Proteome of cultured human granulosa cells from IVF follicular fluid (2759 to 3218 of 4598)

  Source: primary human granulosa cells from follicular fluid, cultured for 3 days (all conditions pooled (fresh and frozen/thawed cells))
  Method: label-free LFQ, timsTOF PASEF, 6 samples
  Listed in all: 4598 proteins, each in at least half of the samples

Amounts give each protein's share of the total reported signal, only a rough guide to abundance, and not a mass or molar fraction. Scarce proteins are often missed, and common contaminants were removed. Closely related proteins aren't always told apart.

symbol,protein id,amount (ppm),found in
NAA50,Q9GZZ1,33,6/6
CROT,Q9UKG9,33,6/6
ILK,Q13418,33,6/6
TRMT6,Q9UJA5,33,6/6
F8A1,P23610,33,6/6
POMGNT2,Q8NAT1,33,6/6
DRG2,P55039,33,6/6
TTC38,Q5R3I4,33,6/6
GSTZ1,O43708,33,6/6
GYG1,P46976,33,6/6
GLYR1,Q49A26,33,6/6
MAPRE2,Q15555,33,5/6
CSDC2,Q9Y534,33,5/6
IRF2BP2,Q7Z5L9,32,6/6
SELENOT,P62341,32,6/6
SLC9A1,P19634,32,5/6
UFC1,Q9Y3C8,32,5/6
CDC42EP1,Q00587,32,6/6
MRPL16,Q9NX20,32,6/6
SDF2L1,Q9HCN8,32,6/6
EXOSC7,Q15024,32,6/6
NDUFA6,P56556,32,6/6
DCP1A,Q9NPI6,32,6/6
MRPL45,Q9BRJ2,32,6/6
CTBP2,P56545,32,6/6
ADNP,Q9H2P0,32,6/6
PSMD9,O00233,32,6/6
UBQLN2,Q9UHD9,32,6/6
MRPS7,Q9Y2R9,32,6/6
GALT,P07902,32,5/6
HPCAL1,P37235,32,6/6
THOC1,Q96FV9,32,6/6
LANCL1,O43813,32,6/6
AKR1B10,O60218,32,6/6
PTK7,Q13308,32,6/6
CTDP1,Q9Y5B0,32,6/6
PSMB9,P28065,32,6/6
RELCH,Q9P260,32,6/6
FAR1,Q8WVX9,32,6/6
COX7A2,P14406,32,6/6
CANT1,Q8WVQ1,32,6/6
DCTD,P32321,31,4/6
FASTKD2,Q9NYY8,31,6/6
B3GLCT,Q6Y288,31,6/6
FHIP2A,Q5W0V3,31,6/6
IRF3,Q14653,31,6/6
PLXNA1,Q9UIW2,31,6/6
ARIH1,Q9Y4X5,31,6/6
HSPB6,O14558,31,6/6
CADM4,Q8NFZ8,31,6/6
SYNJ2BP,P57105,31,6/6
JPT2,Q9H910,31,6/6
BAG5,Q9UL15,31,6/6
FHL1,Q13642,31,6/6
SDHAF4,Q5VUM1,31,6/6
ARFGAP3,Q9NP61,31,6/6
MIX23,Q4VC31,31,6/6
IK,Q13123,31,6/6
CDK11A/CDK11B,Q9UQ88,31,6/6
RUFY1,Q96T51,31,6/6
DENND4C,Q5VZ89,31,6/6
MRPL50,Q8N5N7,31,6/6
CDK5,Q00535,31,4/6
ZMYM2,Q9UBW7,31,5/6
COMMD8,Q9NX08,31,5/6
SRR,Q9GZT4,31,5/6
NCOR1,O75376,31,6/6
NENF,Q9UMX5,31,6/6
INTS6,Q9UL03,31,6/6
CHMP6,Q96FZ7,31,6/6
GLTP,Q9NZD2,31,6/6
AAMDC,Q9H7C9,31,6/6
GGCX,P38435,30,6/6
RPL36,Q9Y3U8,30,4/6
UBXN7,O94888,30,6/6
MMGT1,Q8N4V1,30,5/6
KANK2,Q63ZY3,30,6/6
TRIOBP,Q9H2D6,30,6/6
VPS4A,Q9UN37,30,6/6
IGF1R,P08069,30,6/6
SCAF4,O95104,30,6/6
INSR,P06213,30,6/6
NDUFA3,O95167,30,5/6
TTC1,Q99614,30,5/6
AAMP,Q13685,30,6/6
IFIT5,Q13325,30,6/6
UQCC1,Q9NVA1,30,6/6
SCRN1,Q12765,30,6/6
HTATIP2,Q9BUP3,30,6/6
HSCB,Q8IWL3,30,6/6
SLC4A1,P02730,30,6/6
WDR5,P61964,30,6/6
MPDZ,O75970,30,6/6
RPRD2,Q5VT52,30,6/6
CDC40,O60508,30,6/6
OAS3,Q9Y6K5,30,6/6
MDP1,Q86V88,30,6/6
HACL1,Q9UJ83,30,6/6
ARFGEF2,Q9Y6D5,30,6/6
MT-ND5,P03915,30,5/6
RFC1,P35251,30,6/6
STK39,Q9UEW8,30,6/6
NIP7,Q9Y221,30,6/6
MAP1S,Q66K74,30,6/6
COMMD3-BMI1,R4GMX3,30,6/6
POMK,Q9H5K3,30,6/6
WASF1,Q92558,30,6/6
KIF21A,Q7Z4S6,30,6/6
COPZ1,P61923,30,6/6
OCIAD2,Q56VL3,30,6/6
SNRPA,P09012,30,6/6
PSMF1,Q92530,30,6/6
LIPA,P38571,30,6/6
LPCAT3,Q6P1A2,30,6/6
HEXIM1,O94992,30,6/6
WDR75,Q8IWA0,30,6/6
TCEA1,P23193,30,6/6
DENND2B,P78524,29,5/6
HSPA14,Q0VDF9,29,6/6
A2ML1,A8K2U0,29,6/6
CHD3,Q12873,29,6/6
APOL2,Q9BQE5,29,6/6
TBC1D15,Q8TC07,29,6/6
CSK,P41240,29,6/6
UBFD1,O14562,29,6/6
NMD3,Q96D46,29,6/6
ATAD2B,Q9ULI0,29,6/6
GTF3C3,Q9Y5Q9,29,6/6
POGZ,Q7Z3K3,29,6/6
NAPG,Q99747,29,6/6
TMEM141,Q96I45,29,5/6
WASF3,Q9UPY6,29,5/6
THUMPD1,Q9NXG2,29,6/6
BID,P55957,29,5/6
HEATR3,Q7Z4Q2,29,6/6
SLC12A9,Q9BXP2,29,5/6
TBC1D10A,Q9BXI6,29,6/6
STIM2,Q9P246,29,6/6
TAPT1,Q6NXT6,29,6/6
HECTD3,Q5T447,29,6/6
SAP18,O00422,29,6/6
PYCARD,Q9ULZ3,29,6/6
TRIM16/TRIM16L,O95361,29,6/6
MCM3,P25205,29,6/6
NUDT2,P50583,29,6/6
SAMD9,Q5K651,29,6/6
GNPTAB,Q3T906,29,6/6
PPAN,Q9NQ55,29,6/6
MT-ND4,P03905,28,6/6
MLF2,Q15773,28,6/6
TNS1,Q9HBL0,28,6/6
NUDCD3,Q8IVD9,28,6/6
GNAI1,P63096,28,6/6
LAMTOR2,Q9Y2Q5,28,5/6
PRORP,O15091,28,6/6
FNDC3A,Q9Y2H6,28,6/6
PDAP1,Q13442,28,6/6
GTF3C4,Q9UKN8,28,6/6
RAB43,Q86YS6,28,6/6
GIGYF2,Q6Y7W6,28,5/6
PPP4R2,Q9NY27,28,6/6
TIA1,P31483,28,6/6
NTPCR,Q9BSD7,28,6/6
GSTM1,P09488,28,6/6
OXSM,Q9NWU1,28,6/6
PPP1R12C,Q9BZL4,28,6/6
LMO7,E9PMS6,28,6/6
MTFP1,Q9UDX5,28,6/6
CD2AP,Q9Y5K6,28,6/6
SCAF8,Q9UPN6,28,6/6
SERINC1,Q9NRX5,28,6/6
LRSAM1,Q6UWE0,28,6/6
FAM234A,Q9H0X4,28,6/6
AKAP8,O43823,28,6/6
EHD2,Q9NZN4,28,6/6
HCCS,P53701,28,6/6
EXOSC4,Q9NPD3,28,6/6
MCM2,P49736,28,6/6
CLASP2,O75122,27,6/6
COX8A,P10176,27,6/6
INTS4,Q96HW7,27,6/6
SLC25A20,O43772,27,5/6
RNF14,Q9UBS8,27,6/6
ACY1,Q03154,27,5/6
STAT2,P52630,27,6/6
TANC2,Q9HCD6,27,6/6
SEC24B,O95487,27,6/6
DSC2,Q02487,27,6/6
UBQLN4,Q9NRR5,27,6/6
AFDN,P55196,27,6/6
MOCS2,O96007,27,6/6
POLR1G,O15446,27,6/6
PCNP,Q8WW12,27,6/6
SLC25A15,Q9Y619,27,6/6
CD59,P13987,27,6/6
CLGN,O14967,27,5/6
GSTT1,P30711,27,6/6
EMC3,Q9P0I2,27,6/6
CCNK,O75909,27,6/6
ARHGEF6,Q15052,27,6/6
RNPS1,Q15287,27,6/6
PANK4,Q9NVE7,27,6/6
RAP2B,P61225,27,6/6
PALS1,Q8N3R9,27,6/6
EMG1,Q92979,27,6/6
WBP11,Q9Y2W2,27,5/6
RAB23,Q9ULC3,27,6/6
UTP4,Q969X6,27,6/6
SPATS2,Q86XZ4,27,6/6
ITPRID2,P28290,27,6/6
SMARCB1,Q12824,27,5/6
TGFB1,P01137,27,6/6
USE1,Q9NZ43,27,6/6
ARHGAP35,Q9NRY4,26,6/6
PPP1R12A,O14974,26,6/6
SLC25A22,Q9H936,26,6/6
ARFGAP2,Q8N6H7,26,6/6
ZNF512,Q96ME7,26,6/6
BCAR1,P56945,26,6/6
STARD3,Q14849,26,5/6
ZC3HC1,Q86WB0,26,6/6
AIDA,Q96BJ3,26,6/6
CA2,P00918,26,6/6
PLA2G4A,P47712,26,6/6
RAB35,Q15286,26,6/6
POLR2D,O15514,26,6/6
POLR2I,P36954,26,6/6
MAP7D1,Q3KQU3,26,6/6
AS3MT,Q9HBK9,26,5/6
RASA1,P20936,26,6/6
OPLAH,O14841,26,6/6
PALM2AKAP2,Q9Y2D5,26,6/6
TASOR,Q9UK61,26,6/6
MTA2,O94776,26,6/6
PAQR7,Q86WK9,26,5/6
COG4,Q9H9E3,26,6/6
HAX1,O00165,26,6/6
TRIP6,Q15654,26,5/6
DNAJB12,Q9NXW2,26,5/6
RBM12B,Q8IXT5,26,6/6
LSM5,Q9Y4Y9,26,5/6
PACS1,Q6VY07,26,6/6
S100A14,Q9HCY8,26,5/6
EMC8,O43402,26,6/6
CLIC3,O95833,26,6/6
NDUFB8,O95169,26,6/6
NEMF,O60524,26,6/6
ANO6,Q4KMQ2,26,6/6
HEATR5B,Q9P2D3,26,6/6
RAD21,O60216,26,6/6
GLRX5,Q86SX6,26,6/6
CIAO2B,Q9Y3D0,26,6/6
SUOX,P51687,26,6/6
EDIL3,O43854,26,6/6
NAV1,Q8NEY1,26,5/6
NADSYN1,Q6IA69,26,6/6
CHPF2,Q9P2E5,26,6/6
VPS35L,Q7Z3J2,26,6/6
DNTTIP2,Q5QJE6,26,6/6
GCC1,Q96CN9,26,6/6
BROX,Q5VW32,26,6/6
EEF1A2,Q05639,26,5/6
QRSL1,Q9H0R6,26,6/6
COG6,Q9Y2V7,26,6/6
TMEM41A,Q96HV5,26,5/6
ARHGEF1,Q92888,26,6/6
BDH2,Q9BUT1,26,5/6
PRP4K,Q13523,26,6/6
PCYT2,Q99447,26,6/6
D2HGDH,Q8N465,26,6/6
DERA,Q9Y315,26,6/6
HMG20A,Q9NP66,25,6/6
TOMM7,Q9P0U1,25,6/6
CLTA,P09496,25,5/6
FAM210A,Q96ND0,25,6/6
MGAT2,Q10469,25,6/6
FOCAD,Q5VW36,25,6/6
UBAC2,Q8NBM4,25,5/6
SLC35B4,Q969S0,25,6/6
MCAT,Q8IVS2,25,6/6
MRPS17,Q9Y2R5,25,6/6
NIFK,Q9BYG3,25,6/6
WDR36,Q8NI36,25,6/6
TSG101,Q99816,25,6/6
YIPF6,Q96EC8,25,5/6
NUDT19,A8MXV4,25,6/6
TFAM,Q00059,25,6/6
MTA1,Q13330,25,6/6
SMARCC1,Q92922,25,6/6
MRPS28,Q9Y2Q9,25,6/6
FGD4,Q96M96,25,6/6
RPP30,P78346,25,6/6
UBLCP1,Q8WVY7,25,6/6
DCTPP1,Q9H773,25,6/6
PTDSS2,Q9BVG9,25,6/6
OVCA2,Q8WZ82,25,6/6
SLAIN2,Q9P270,25,6/6
FOXO1,Q12778,25,5/6
UBE3C,Q15386,25,6/6
RRP1B,Q14684,25,6/6
FAM169A,Q9Y6X4,25,6/6
PAXBP1,Q9Y5B6,25,6/6
SCAF11,Q99590,25,5/6
NDUFAF1,Q9Y375,25,6/6
TIMM23/TIMM23B,O14925,25,6/6
NIPBL,Q6KC79,25,6/6
ASH2L,Q9UBL3,25,6/6
IRF2BP1,Q8IU81,25,6/6
PPFIBP1,Q86W92,25,6/6
EXOSC5,Q9NQT4,25,5/6
PPOX,P50336,24,5/6
LGMN,Q99538,24,5/6
DNAJB2,P25686,24,6/6
BRD4,O60885,24,6/6
COMMD1,Q8N668,24,6/6
ADAM17,P78536,24,6/6
ANAPC1,Q9H1A4,24,5/6
PHF6,Q8IWS0,24,5/6
BOLA2,Q9H3K6,24,6/6
CNOT7,Q9UIV1,24,6/6
MRPS34,P82930,24,6/6
MRM3,Q9HC36,24,6/6
PAK4,O96013,24,6/6
EML3,Q32P44,24,5/6
MYCBP,Q99417,24,6/6
GLMN,Q92990,24,6/6
PEX6,Q13608,24,6/6
TBC1D17,Q9HA65,24,6/6
GATD1,Q8NB37,24,6/6
TAB1,Q15750,24,6/6
PPM1F,P49593,24,6/6
TIMM29,Q9BSF4,24,6/6
MMP14,P50281,24,6/6
DNAJB4,Q9UDY4,24,6/6
FUT11,Q495W5,24,6/6
DHX37,Q8IY37,24,6/6
ZFYVE16,Q7Z3T8,24,5/6
SPG7,Q9UQ90,24,6/6
GPKOW,Q92917,24,5/6
CYFIP2,Q96F07,24,6/6
CDIPT,O14735,24,6/6
PLD1,Q13393,24,6/6
TPRKB,Q9Y3C4,24,6/6
AP2S1,P53680,24,4/6
MUC16,Q8WXI7,24,5/6
WTAP,Q15007,24,6/6
H0YC42,H0YC42,24,6/6
PDLIM4,P50479,24,5/6
FTL,P02792,24,6/6
NFKB2,Q00653,24,6/6
MTPAP,Q9NVV4,24,6/6
NKRF,O15226,24,6/6
ZC3HAV1L,Q96H79,24,6/6
LSM1,O15116,24,6/6
EXOSC10,Q01780,24,5/6
ZZEF1,O43149,24,6/6
POMGNT1,Q8WZA1,24,6/6
NCAM1,P13591,24,5/6
PPP1R8,Q12972,24,6/6
DPP10,Q8N608,24,6/6
PKP2,Q99959,24,5/6
MICU1,Q9BPX6,24,6/6
MRPS14,O60783,24,6/6
RB1CC1,Q8TDY2,24,6/6
ERBIN,Q96RT1,24,6/6
TMEM147,Q9BVK8,24,6/6
DDX20,Q9UHI6,24,5/6
RBM42,Q9BTD8,24,6/6
TMCO1,Q9UM00,24,4/6
CDKN2AIP,Q9NXV6,23,6/6
DRAP1,Q14919,23,6/6
EGFR,P00533,23,6/6
YIPF4,Q9BSR8,23,6/6
DPYSL4,O14531,23,5/6
GUSB,P08236,23,6/6
ROCK2,O75116,23,6/6
JUND,P17535,23,6/6
SERPINE1,P05121,23,6/6
HDAC1,Q13547,23,6/6
CLCN3,P51790,23,6/6
MRPL9,Q9BYD2,23,6/6
NQO1,P15559,23,5/6
ISCU,Q9H1K1,23,6/6
CSNK1A1/CSNK1A1L,P48729,23,6/6
RRAD,P55042,23,6/6
EIF2D,P41214,23,5/6
CD46,P15529,23,6/6
PPP4R1,Q8TF05,23,6/6
MAN1A2,O60476,23,6/6
KRTCAP2,Q8N6L1,23,6/6
RILPL1,Q5EBL4,23,6/6
RALGAPB,Q86X10,23,5/6
PRPSAP1,Q14558,23,6/6
OXA1L,Q15070,23,4/6
MOB1B/MOB1A,Q7L9L4,23,6/6
RALA,P11233,23,5/6
PAK1,Q13153,23,6/6
PUS1,Q9Y606,23,6/6
ZMYM4,Q5VZL5,23,6/6
THUMPD3,Q9BV44,23,6/6
SLC35B2,Q8TB61,23,6/6
STK11IP,Q8N1F8,23,6/6
RPP40,O75818,23,6/6
ALDH5A1,P51649,23,6/6
CASP6,P55212,23,6/6
TIMM10,P62072,23,6/6
ALG11,Q2TAA5,23,6/6
RHCG,Q9UBD6,23,4/6
YIPF3,Q9GZM5,23,6/6
CCDC22,O60826,23,6/6
PRRC2B,Q5JSZ5,23,5/6
NDUFAF4,Q9P032,23,6/6
BZW2,Q9Y6E2,23,6/6
TJP2,Q9UDY2,23,6/6
WDFY3,Q8IZQ1,22,6/6
RNF40,O75150,22,6/6
MSRA,Q9UJ68,22,5/6
NUBPL,Q8TB37,22,6/6
ZRANB2,O95218,22,6/6
SERPINB8,P50452,22,6/6
GATAD2A,Q86YP4,22,6/6
RAB8A,P61006,22,4/6
ARMT1,Q9H993,22,6/6
NADK2,Q4G0N4,22,6/6
PARS2,Q7L3T8,22,6/6
SLC1A4,P43007,22,6/6
BRK1,Q8WUW1,22,6/6
KIAA0319L,Q8IZA0,22,5/6
TMEM30A,Q9NV96,22,6/6
NUP35,Q8NFH5,22,6/6
VRK2,Q86Y07,22,6/6
EARS2,Q5JPH6,22,6/6
PDF,Q9HBH1,22,6/6
AMFR,Q9UKV5,22,6/6
IPO8,O15397,22,6/6
ECSIT,Q9BQ95,22,6/6
TAMM41,Q96BW9,22,5/6
UACA,Q9BZF9,22,6/6
PCID2,Q5JVF3,22,6/6
STK4,Q13043,22,6/6
SIRT5,Q9NXA8,22,6/6
IMPA1,P29218,22,6/6
TMBIM1,Q969X1,22,5/6
PPIG,Q13427,22,6/6
DCAF8,Q5TAQ9,22,5/6
EBNA1BP2,Q99848,22,6/6
UAP1L1,Q3KQV9,22,5/6
SNX27,Q96L92,22,6/6
ARL2BP,Q9Y2Y0,22,6/6
VASN,Q6EMK4,22,6/6
NDUFS7,O75251,22,6/6
TLN2,Q9Y4G6,22,6/6
P4HTM,Q9NXG6,22,5/6
RPL37A,P61513,22,4/6
SNX25,Q9H3E2,22,4/6
RRP1,P56182,22,6/6
PSEN1,P49768,22,6/6
MARK3/MARK1,P27448,22,5/6
SPTA1,P02549,22,6/6
NDUFAF5,Q5TEU4,22,6/6